== Cytokine-like nuclear factor N-PAC (Glyr1) in Mus musculus [Q922P9] (entries 1 to 178 of 356) ==

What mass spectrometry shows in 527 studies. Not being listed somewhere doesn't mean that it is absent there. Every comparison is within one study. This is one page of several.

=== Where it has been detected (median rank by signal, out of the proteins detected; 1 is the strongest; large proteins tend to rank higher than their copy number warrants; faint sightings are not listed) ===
* inhibitory forebrain neurons — rank 260 of 3800 (1 study)
* bone marrow-derived dendritic cells — rank 350 of 3200 (1 study)
* spleen B cells — rank 490 of 5900 (2 studies, 400 to 580)
* cortical neurons (Mus musculus with West Nile virus) — rank 540 of 4800 (1 study)
* pluripotent stem cells — rank 700 of 7000 (1 study)
* marginal zone B cells — rank 630 of 4900 (1 study)
* splenic marginal zone B cells — rank 630 of 4900 (1 study)
* B cells — rank 730 of 6000 (3 studies, 460 to 1300)
* spinal cord stem cell cultures — rank 670 of 4900 (1 study)
* naive CD4+ T cells — rank 570 of 3500 (4 studies, 500 to 900)
* spermatocytes — rank 830 of 7000 (1 study)
* forebrain excitatory neurons — rank 690 of 4700 (1 study)
* activated B cells — rank 890 of 7800 (2 studies, 670 to 1100)
* spermatogonia — rank 790 of 5900 (2 studies, 590 to 990)
* hematopoietic stem cells — rank 730 of 5100 (2 studies, 580 to 890)
* T cells — rank 860 of 6100 (3 studies, 800 to 1700)
* retinal progenitor cells — rank 760 of 4700 (1 study)
* spinal cord neural stem cells — rank 830 of 5400 (1 study)
* bone marrow pro/pre-B cells — rank 740 of 4200 (1 study)
* naive CD8+ T cells — rank 800 of 4700 (2 studies, 570 to 1000)
* mast cells — rank 940 of 6600 (1 study)
* bone marrow neutrophils — rank 750 of 4000 (3 studies, 730 to 1800)
* neural retina — rank 980 of 6200 (2 studies, 940 to 1000)
* embryo head — rank 1100 of 7400 (1 study)
* colon epithelium (Mus musculus with Citrobacter rodentium) — rank 1000 of 6300 (1 study)
* hepatoma cells — rank 1200 of 8600 (1 study)
* cortical GFP-negative cells — rank 800 of 3900 (2 studies, 720 to 890)
* forebrain — rank 1100 of 7600 (1 study)
* lymph node T cells — rank 1100 of 7000 (1 study)
* intestinal crypts — rank 810 of 3800 (2 studies, 560 to 1100)
* round spermatids — rank 1000 of 6100 (2 studies, 880 to 1200)
* thymus — rank 1200 of 7900 (2 studies, 1100 to 1300)
* blood basophils — rank 820 of 3700 (1 study)
* induced regulatory T cells — rank 840 of 3800 (1 study)
* natural killer cells — rank 940 of 4600 (1 study)
* cortical neurons — rank 1000 of 5500 (7 studies, 490 to 2800)
* blood progenitor cells — rank 1300 of 8300 (1 study)
* neocortex — rank 1000 of 5100 (1 study)
* lineage-negative bone marrow cells — rank 900 of 4000 (1 study)
* intestinal epithelial cells — rank 1200 of 7300 (1 study)
* head — rank 1100 of 5800 (1 study)
* mesangial cells — rank 880 of 3500 (1 study)
* BMA3.1A7 cells — rank 1100 of 5500 (1 study)
* CD4+ T cells — rank 1200 of 6100 (9 studies, middle half 680 to 1600)
* glomerular endothelial cells — rank 980 of 4000 (1 study)
* brain endothelial cells — rank 1000 of 4300 (5 studies, 760 to 1600)
* microglia — rank 1200 of 6000 (9 studies, middle half 810 to 1400)
* neural stem cells — rank 1000 of 4000 (3 studies, 950 to 1600)
* embryo — rank 1200 of 5700 (1 study)
* lung neutrophils — rank 1000 of 4000 (2 studies, 700 to 1300)
* mini-oocytes — rank 1300 of 6000 (1 study)
* liver endothelial cells — rank 1000 of 4100 (1 study)
* leukemia stem cells — rank 1300 of 6100 (2 studies, 1000 to 1500)
* dendritic cells — rank 390 of 560 (1 study)
* preMegE bone marrow progenitors — rank 1100 of 4200 (1 study)
* spinal cord macrophages — rank 1500 of 8400 (1 study)
* activated CD4+ T cells — rank 1100 of 4600 (2 studies, 750 to 1500)
* LLC cells — rank 1300 of 5500 (1 study)
* activated splenocytes — rank 1200 of 5000 (1 study)
* glomeruli — rank 1700 of 9700 (1 study)
* retina — rank 1100 of 3800 (12 studies, middle half 970 to 1300)
* somites — rank 1500 of 7500 (1 study)
* ovary — rank 1500 of 6900 (2 studies, 1300 to 1700)
* macrophages — rank 1300 of 5500 (2 studies, 1300 to 1400)
* anterior presomitic mesoderm — rank 1600 of 7500 (1 study)
* CD8+ T cells — rank 1500 of 6500 (14 studies, middle half 990 to 1700)
* J774A.1 cells — rank 1400 of 5900 (1 study)
* preCFU-E bone marrow progenitors — rank 1200 of 4400 (1 study)
* cerebellum — rank 1400 of 5500 (9 studies, middle half 1100 to 1400)
* peritoneal exudate cells — rank 1300 of 4700 (1 study)
* Y1 cells — rank 1100 of 3400 (1 study)
* AML cells — rank 1500 of 5600 (1 study)
* rod photoreceptors — rank 640 of 1100 (1 study)
* bone marrow monocytes — rank 1300 of 4100 (1 study)
* peritoneal mast cells — rank 1400 of 4700 (1 study)
* muscle stem cells — rank 1500 of 5900 (2 studies, 950 to 2100)
* IMG microglial cells — rank 1800 of 7700 (2 studies, 1700 to 1800)
* MEF cells — rank 1400 of 5100 (1 study)
* embryonic stem cells — rank 1400 of 4900 (25 studies, middle half 1100 to 1600)
* blood myeloid cells — rank 1600 of 6000 (1 study)
* posterior presomitic mesoderm — rank 1800 of 7400 (1 study)
* splenic CD4+ T cells — rank 850 of 1700 (1 study)
* gastruloids — rank 1500 of 5000 (1 study)
* Hoxb8-derived neutrophils — rank 1300 of 3900 (1 study)
* GT1-7 cells — rank 1400 of 4200 (1 study)
* MutuDC cells — rank 1700 of 6400 (1 study)
* B16-F10 cells — rank 1800 of 7400 (1 study)
* glomerulus — rank 1500 of 5100 (4 studies, 780 to 1800)
* bone marrow — rank 1700 of 6200 (3 studies, 1300 to 1900)
* small intestine epithelium — rank 1400 of 4200 (2 studies)
* synovial fluid cells — rank 1200 of 3100 (1 study)
* preosteoclasts — rank 1600 of 5600 (1 study)
* podocytes — rank 1600 of 5500 (2 studies, 1400 to 1800)
* fibroblasts — rank 1800 of 6400 (2 studies, 1400 to 2100)
* kidney glomerulus — rank 2100 of 8800 (1 study)
* alveolar type 2 cells — rank 1400 of 3700 (1 study)
* bone marrow inflammatory monocytes — rank 1800 of 6700 (1 study)
* large intestine — rank 1900 of 7300 (1 study)
* cultured microglia — rank 1900 of 7000 (1 study)
* spleen — rank 1900 of 7000 (10 studies, middle half 1500 to 2100)
* RAW264.7 cells — rank 1600 of 5100 (4 studies, 1500 to 2400)
* cortical thymic epithelial cells — rank 1200 of 2900 (1 study)
* NSC-34 cells — rank 1800 of 6300 (1 study)
* Neuro-2a cells — rank 1700 of 5200 (2 studies, 1600 to 1800)
* B16 cells — rank 1700 of 5600 (1 study)
* primary myoblasts — rank 1700 of 5000 (2 studies, 1500 to 1900)
* testis — rank 1900 of 6600 (6 studies, 1600 to 3600)
* cytotoxic T cells — rank 1900 of 6600 (5 studies, 1800 to 2100)
* E0771 cells — rank 1800 of 6000 (1 study)
* neuroblastoma tumor — rank 2200 of 8200 (2 studies, 1700 to 2700)
* colon epithelial cells — rank 1600 of 4700 (5 studies, 1300 to 2600)
* cortical cultures (Mus musculus with Human alphaherpesvirus 1) — rank 1500 of 4100 (1 study)
* intestinal organoids — rank 1800 of 5300 (2 studies, 1700 to 1900)
* splenic red pulp macrophages — rank 1900 of 6400 (1 study)
* tenocytes — rank 1900 of 6200 (1 study)
* diaphragm — rank 1900 of 6100 (1 study)
* gastric epithelial cells — rank 1600 of 4400 (1 study)
* muscle satellite cells — rank 1300 of 2700 (1 study)
* Th2 cells — rank 2100 of 7200 (2 studies, 1800 to 2300)
* pelvis — rank 1900 of 6100 (1 study)
* embryonic cerebral cortex — rank 1900 of 6200 (2 studies, 1800 to 2000)
* lung — rank 1900 of 5800 (15 studies, middle half 1600 to 2400)
* forearm bone — rank 2000 of 6400 (1 study)
* pre-B cells — rank 1400 of 3000 (2 studies, 1300 to 1400)
* lung fibroblasts — rank 2100 of 7100 (1 study)
* BV-2 cells — rank 2000 of 6100 (4 studies, 1500 to 2800)
* colon (Mus musculus with Citrobacter rodentium) — rank 1700 of 4700 (1 study)
* ML-1 cells — rank 2100 of 7000 (1 study)
* lung adenocarcinoma cells — rank 1900 of 5500 (1 study)
* liver-recruited macrophages — rank 1700 of 4600 (1 study)
* cortical cultures — rank 1700 of 4200 (1 study)
* stomach — rank 2300 of 7700 (3 studies, 1800 to 2300)
* small intestine — rank 2000 of 6000 (2 studies, 1200 to 2800)
* Th17 cells — rank 1800 of 4600 (2 studies, 1600 to 2000)
* olfactory bulb — rank 1900 of 5200 (2 studies, 1800 to 1900)
* Ba/F3 cells — rank 1900 of 4900 (3 studies, 1400 to 1900)
* paw skin — rank 2200 of 6900 (2 studies, 1800 to 2600)
* reprogrammed hepatocytes — rank 1600 of 3800 (1 study)
* femur — rank 2100 of 6200 (1 study)
* hepatocytes — rank 2300 of 7100 (2 studies, 1800 to 2700)
* NIH-3T3 cells — rank 1900 of 4900 (7 studies, 1400 to 2000)
* immortalized bone marrow-derived macrophages — rank 1900 of 4800 (4 studies, 1100 to 2900)
* hippocampal neurons — rank 2300 of 7300 (2 studies, 1500 to 3100)
* T-cell blasts — rank 1700 of 4100 (1 study)
* CGR8 cells — rank 2100 of 6000 (1 study)
* jejunum — rank 2200 of 6700 (2 studies, 1700 to 2800)
* astrocytes — rank 2300 of 6800 (2 studies, 1700 to 2800)
* nucleus pulposus — rank 1800 of 4300 (1 study)
* bone marrow-derived macrophages — rank 2200 of 6200 (8 studies, middle half 1800 to 2600)
* peritoneal macrophages — rank 2300 of 6800 (1 study)
* N9 microglia — rank 2200 of 6300 (1 study)
* primary neurons — rank 2700 of 9200 (1 study)
* thoracic aorta — rank 2500 of 7900 (1 study)
* dorsal root ganglion macrophages — rank 1200 of 1900 (1 study)
* gonadal adipose tissue — rank 2300 of 6400 (1 study)
* MIN6 cells — rank 2600 of 8300 (1 study)
* cardiac outflow tract — rank 2300 of 6200 (1 study)
* dentate gyrus granule cell layer — rank 1800 of 3700 (1 study)
* immortalized macrophages — rank 2100 of 4900 (1 study)
* intestine — rank 2600 of 7600 (3 studies, 1700 to 2700)
* ileum — rank 2300 of 6100 (1 study)
* pancreatic cancer cells — rank 2500 of 7100 (1 study)
* lung tumor — rank 2100 of 5000 (2 studies, 1100 to 3100)
* monocytic MDSCs — rank 1300 of 1900 (1 study)
* kidney medullary cells — rank 1900 of 4200 (1 study)
* cancer-associated fibroblasts — rank 2200 of 5500 (1 study)
* pancreatic islets — rank 2600 of 7200 (4 studies, 2400 to 4000)
* liver sinusoidal endothelial cells — rank 2400 of 6500 (1 study)
* kidney — rank 2300 of 5800 (17 studies, middle half 2100 to 2700)
* iKras PDAC cells — rank 2200 of 5100 (1 study)
* AML12 cells — rank 2000 of 4100 (3 studies, 1900 to 2100)
* mIMCD-3 cells — rank 2200 of 5100 (2 studies, 1200 to 3300)
* Hoxb8-derived macrophages — rank 2200 of 5100 (2 studies, 2200 to 2300)
* proximal colon — rank 2400 of 5900 (1 study)
* embryonic fibroblasts — rank 2300 of 5500 (21 studies, middle half 1900 to 2600)
* abscess interface (Mus musculus with Staphylococcus aureus) — rank 1500 of 2200 (1 study)
* C2C12 cells — rank 2500 of 6100 (2 studies, 1900 to 3000)
* calvaria — rank 2100 of 4600 (1 study)